**Fjoh_0139 Histone family protein DNA-binding protein, Flavobacterium johnsoniae [A5FNN8]**

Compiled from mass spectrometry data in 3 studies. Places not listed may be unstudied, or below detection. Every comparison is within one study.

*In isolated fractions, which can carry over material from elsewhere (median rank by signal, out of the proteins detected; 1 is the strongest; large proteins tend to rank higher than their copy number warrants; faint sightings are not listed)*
cultured cells, membranes  #83 of 1600 (1 study)
cultured cells, outer membrane  #280 of 1800 (1 study)
cultured cells, soluble fraction  #360 of 2400 (1 study)